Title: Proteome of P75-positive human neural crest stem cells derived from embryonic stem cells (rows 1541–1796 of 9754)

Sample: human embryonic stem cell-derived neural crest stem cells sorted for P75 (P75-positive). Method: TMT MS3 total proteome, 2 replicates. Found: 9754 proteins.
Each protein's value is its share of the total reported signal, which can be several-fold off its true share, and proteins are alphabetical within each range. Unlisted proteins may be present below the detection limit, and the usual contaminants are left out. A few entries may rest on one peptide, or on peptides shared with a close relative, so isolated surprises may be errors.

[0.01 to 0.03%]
Gene	Protein name
ACAA2	3-ketoacyl-CoA thiolase, mitochondrial
ACBD3	Golgi resident protein GCP60
ACOT7	Cytosolic acyl coenzyme A thioester hydrolase
ACSL4	Long-chain-fatty-acid--CoA ligase 4
ACY1	Aminoacylase-1
ADK	Adenosine kinase
ADSL	Adenylosuccinate lyase
AGL	Glycogen debranching enzyme
AIDA	Axin interactor, dorsalization-associated protein
AK1	Adenylate kinase isoenzyme 1
ALDH1L2	Mitochondrial 10-formyltetrahydrofolate dehydrogenase
AMOT	Angiomotin
ANKHD1	Ankyrin repeat and KH domain-containing protein 1
AP2A2	AP-2 complex subunit alpha-2
AP3S1	AP-3 complex subunit sigma-1
APRT	Adenine phosphoribosyltransferase
ARF5	ADP-ribosylation factor 5
ARFGEF1	Brefeldin A-inhibited guanine nucleotide-exchange protein 1
ARGLU1	Arginine and glutamate-rich protein 1
ARHGAP17	Rho GTPase-activating protein 17
ARID2	AT-rich interactive domain-containing protein 2
ARMCX2	Armadillo repeat-containing X-linked protein 2
ATG3	Ubiquitin-like-conjugating enzyme ATG3
ATM	Serine-protein kinase ATM
ATP5IF1	ATPase inhibitor, mitochondrial
ATP5PB	ATP synthase peripheral stalk subunit b, mitochondrial
ATP5PO	ATP synthase peripheral stalk subunit OSCP, mitochondrial
BRD2	Bromodomain-containing protein 2
C19orf53	Leydig cell tumor 10 kDa protein homolog
C1QBP	Complement component 1 Q subcomponent-binding protein, mitochondrial
CAPN1	Calpain-1 catalytic subunit
CAPNS1	Calpain small subunit 1
CAT	Catalase
CBS	Cystathionine beta-synthase
CBX2	Chromobox protein homolog 2
CCNK	Cyclin-K
CDC42	Cell division control protein 42 homolog
CDC73	Parafibromin
CDH11	Cadherin-11
CDK5RAP3	CDK5 regulatory subunit-associated protein 3
CDV3	Protein CDV3 homolog
CEMIP2	Cell surface hyaluronidase CEMIP2
CENPV	Centromere protein V
CEP290	Centrosomal protein of 290 kDa
CHCHD3	MICOS complex subunit MIC19
CHMP1B	Charged multivesicular body protein 1b
CIP2A	Protein CIP2A
CLIP2	CAP-Gly domain-containing linker protein 2
CLPX	ATP-dependent clpX-like chaperone, mitochondrial
CNOT3	CCR4-NOT transcription complex subunit 3
CNTFR	Ciliary neurotrophic factor receptor subunit alpha
COL14A1	Collagen alpha-1(XIV) chain
COPS6	COP9 signalosome complex subunit 6
COX6B1	Cytochrome c oxidase subunit 6B1
CPSF1	Cleavage and polyadenylation specificity factor subunit 1
CPSF6	Cleavage and polyadenylation specificity factor subunit 6
CRABP2	Cellular retinoic acid-binding protein 2
CRKL	Crk-like protein
CSNK2A1	Casein kinase II subunit alpha
CTBP2	C-terminal-binding protein 2
CTPS2	CTP synthase 2
CWF19L1	CWF19-like protein 1
CYCS	Cytochrome c
DAP3	Small ribosomal subunit protein mS29
DAZAP1	DAZ-associated protein 1
DBR1	Lariat debranching enzyme
DCPS	m7GpppX diphosphatase
DDX27	Probable ATP-dependent RNA helicase DDX27
DDX54	ATP-dependent RNA helicase DDX54
DHCR24	Delta(24)-sterol reductase
DICER1	Endoribonuclease Dicer
DLG1	Disks large homolog 1
DLST	Dihydrolipoyllysine-residue succinyltransferase component of 2-oxoglutarate dehydrogenase complex, mitochondrial
DNAJC10	DnaJ homolog subfamily C member 10
DTYMK	Thymidylate kinase
EFHD2	EF-hand domain-containing protein D2
EFL1	Elongation factor-like GTPase 1
EHBP1	EH domain-binding protein 1
EIF1AY	Eukaryotic translation initiation factor 1A, Y-chromosomal
EIF3D	Eukaryotic translation initiation factor 3 subunit D
ELMOD2	ELMO domain-containing protein 2
ELP1	Elongator complex protein 1
ENY2	Transcription and mRNA export factor ENY2
ESYT2	Extended synaptotagmin-2
EXOC1	Exocyst complex component 1
EXOC7	Exocyst complex component 7
EXOSC8	Exosome complex component RRP43
EXOSC9	Exosome complex component RRP45
FADS2	Acyl-CoA 6-desaturase
FAHD2A	Oxaloacetate tautomerase FAHD2A, mitochondrial
FAM114A1	Protein NOXP20
FAM114A2	Protein FAM114A2
FARP1	FERM, ARHGEF and pleckstrin domain-containing protein 1
FMR1	Fragile X messenger ribonucleoprotein 1
FOCAD	Focadhesin
FRG1	Protein FRG1
FXR2	RNA-binding protein FXR2
GEMIN4	Gem-associated protein 4
GGCT	Gamma-glutamylcyclotransferase
GLA	Alpha-galactosidase A
GNA13	Guanine nucleotide-binding protein subunit alpha-13
GNAS	Guanine nucleotide-binding protein G(s) subunit alpha isoforms XLas
GNPAT	Dihydroxyacetone phosphate acyltransferase
GOLM1	Golgi membrane protein 1
GORASP2	Golgi reassembly-stacking protein 2
GSR	Glutathione reductase, mitochondrial
GSTM1	Glutathione S-transferase Mu 1
HACD3	Very-long-chain (3R)-3-hydroxyacyl-CoA dehydratase 3
HMBS	Porphobilinogen deaminase
HMGN3	High mobility group nucleosome-binding domain-containing protein 3
HMOX2	Heme oxygenase 2
HPF1	Histone PARylation factor 1
INTS3	Integrator complex subunit 3
JAM3	Junctional adhesion molecule C
JPT2	Jupiter microtubule associated homolog 2
KANK2	KN motif and ankyrin repeat domain-containing protein 2
KIF1B	Kinesin-like protein KIF1B
KIF4A	Chromosome-associated kinesin KIF4A
KIFBP	KIF-binding protein
KIN	DNA/RNA-binding protein KIN17
KMT2A	Histone-lysine N-methyltransferase 2A
LIMD2	LIM domain-containing protein 2
LIMS1	LIM and senescent cell antigen-like-containing domain protein 1
LMAN1	Protein ERGIC-53
LRRC57	Leucine-rich repeat-containing protein 57
LTN1	E3 ubiquitin-protein ligase listerin
LYAR	Cell growth-regulating nucleolar protein
MAD2L1	Mitotic spindle assembly checkpoint protein MAD2A
MAP1S	Microtubule-associated protein 1S
MAPK1	Mitogen-activated protein kinase 1
MAPK8IP3	C-Jun-amino-terminal kinase-interacting protein 3
MCRIP1	Mapk-regulated corepressor-interacting protein 1
METAP2	Methionine aminopeptidase 2
MGME1	Mitochondrial genome maintenance exonuclease 1
MIPEP	Mitochondrial intermediate peptidase
MMUT	Methylmalonyl-CoA mutase, mitochondrial
MOGS	Mannosyl-oligosaccharide glucosidase
MORC2	ATPase MORC2
MPRIP	Myosin phosphatase Rho-interacting protein
MRPL3	Large ribosomal subunit protein uL3m
MRPL39	Large ribosomal subunit protein mL39
MRPL40	Large ribosomal subunit protein mL40
MRPS22	Small ribosomal subunit protein mS22
MRTO4	mRNA turnover protein 4 homolog
MYL6	Myosin light polypeptide 6
MYO18A	Unconventional myosin-XVIIIa
NAA10	N-alpha-acetyltransferase 10
NANS	N-acetylneuraminate-9-phosphate synthase
NAV1	Neuron navigator 1
NCOA5	Nuclear receptor coactivator 5
NDUFAB1	Acyl carrier protein, mitochondrial
NDUFAF2	NADH dehydrogenase [ubiquinone] 1 alpha subcomplex assembly factor 2
NHLRC2	NHL repeat-containing protein 2
NMD3	60S ribosomal export protein NMD3
NOL9	Polynucleotide 5'-hydroxyl-kinase NOL9
NRAS	GTPase NRas
NRDC	Nardilysin
NUP188	Nucleoporin NUP188
NUP62	Nuclear pore glycoprotein p62
OSBPL8	Oxysterol-binding protein-related protein 8
OXCT1	Succinyl-CoA:3-ketoacid coenzyme A transferase 1, mitochondrial
OXSR1	Serine/threonine-protein kinase OSR1
P3H4	Endoplasmic reticulum protein SC65
PCBP2	Poly(rC)-binding protein 2
PCBP3	Poly(rC)-binding protein 3
PCM1	Pericentriolar material 1 protein
PDHB	Pyruvate dehydrogenase E1 component subunit beta, mitochondrial
PDLIM1	PDZ and LIM domain protein 1
PDLIM4	PDZ and LIM domain protein 4
PEX14	Peroxisomal membrane protein PEX14
PFDN2	Prefoldin subunit 2
PHF14	PHD finger protein 14
PLEKHA5	Pleckstrin homology domain-containing family A member 5
PNISR	Arginine/serine-rich protein PNISR
POLD3	DNA polymerase delta subunit 3
PPIL1	Peptidyl-prolyl cis-trans isomerase-like 1
PPIL4	Peptidyl-prolyl cis-trans isomerase-like 4
PPP2R2A	Serine/threonine-protein phosphatase 2A 55 kDa regulatory subunit B alpha isoform
PPP4R2	Serine/threonine-protein phosphatase 4 regulatory subunit 2
PSMB4	Proteasome subunit beta type-4
PSMD10	26S proteasome non-ATPase regulatory subunit 10
PSMD7	26S proteasome non-ATPase regulatory subunit 7
PTBP1	Polypyrimidine tract-binding protein 1
PTGES3	Prostaglandin E synthase 3
PTPN12	Tyrosine-protein phosphatase non-receptor type 12
PTPN13	Tyrosine-protein phosphatase non-receptor type 13
PUM3	Pumilio homolog 3
RAB18	Ras-related protein Rab-18
RBM6	RNA-binding protein 6
RBMX	RNA-binding motif protein, X chromosome
RCC1	Regulator of chromosome condensation
RFC5	Replication factor C subunit 5
RNMT	mRNA cap guanine-N(7) methyltransferase
RNPS1	RNA-binding protein with serine-rich domain 1
RPL28	Large ribosomal subunit protein eL28
RPS26	Small ribosomal subunit protein eS26
RPS28	Small ribosomal subunit protein eS28
RRP1B	Ribosomal RNA processing protein 1 homolog B
SARS2	Serine--tRNA ligase, mitochondrial
SCAF8	SR-related and CTD-associated factor 8
SCARB2	Lysosome membrane protein 2
SDC2	Syndecan-2
SDHA	Succinate dehydrogenase [ubiquinone] flavoprotein subunit, mitochondrial
SEC24B	Protein transport protein Sec24B
SETD3	Actin-histidine N-methyltransferase
SLIRP	SRA stem-loop-interacting RNA-binding protein, mitochondrial
SMARCAD1	SWI/SNF-related matrix-associated actin-dependent regulator of chromatin subfamily A containing DEAD/H box 1
SMARCD2	SWI/SNF-related matrix-associated actin-dependent regulator of chromatin subfamily D member 2
SMG1	Serine/threonine-protein kinase SMG1
SMNDC1	Survival of motor neuron-related-splicing factor 30
SNU13	NHP2-like protein 1
SORD	Sorbitol dehydrogenase
SOX9	Transcription factor SOX-9
SRGAP2	SLIT-ROBO Rho GTPase-activating protein 2
SRSF6	Serine/arginine-rich splicing factor 6
SSBP1	Single-stranded DNA-binding protein, mitochondrial
STK26	Serine/threonine-protein kinase 26
STRBP	Spermatid perinuclear RNA-binding protein
STRN3	Striatin-3
STT3B	Dolichyl-diphosphooligosaccharide--protein glycosyltransferase subunit STT3B
SUCLA2	Succinate--CoA ligase [ADP-forming] subunit beta, mitochondrial
SUMO3	Small ubiquitin-related modifier 3
SUN1	SUN domain-containing protein 1
SURF6	Surfeit locus protein 6
TASOR	Protein TASOR
TBC1D13	TBC1 domain family member 13
TBCD	Tubulin-specific chaperone D
TBCE	Tubulin-specific chaperone E
TBL1XR1	F-box-like/WD repeat-containing protein TBL1XR1
TCEA1	Transcription elongation factor A protein 1
TMA7	Translation machinery-associated protein 7
TMED2	Transmembrane emp24 domain-containing protein 2
TMOD3	Tropomodulin-3
TP53I3	Quinone oxidoreductase PIG3
TRAPPC8	Trafficking protein particle complex subunit 8
TRIOBP	TRIO and F-actin-binding protein
TSR1	Pre-rRNA-processing protein TSR1 homolog
TTC1	Tetratricopeptide repeat protein 1
TUBB	Tubulin beta chain
TUBGCP2	Gamma-tubulin complex component 2
UNC119	Protein unc-119 homolog A
UQCRC2	Cytochrome b-c1 complex subunit 2, mitochondrial
UTP15	U3 small nucleolar RNA-associated protein 15 homolog
UTP6	U3 small nucleolar RNA-associated protein 6 homolog
VAT1L	Synaptic vesicle membrane protein VAT-1 homolog-like
VPS45	Vacuolar protein sorting-associated protein 45
VPS4A	Vacuolar protein sorting-associated protein 4A
WDFY1	WD repeat and FYVE domain-containing protein 1
WDR3	WD repeat-containing protein 3
WDR70	WD repeat-containing protein 70
XAB2	Pre-mRNA-splicing factor SYF1
XPO4	Exportin-4
YKT6	Synaptobrevin homolog YKT6
ZC3H14	Zinc finger CCCH domain-containing protein 14
ZNF207	BUB3-interacting and GLEBS motif-containing protein ZNF207
ZNF326	DBIRD complex subunit ZNF326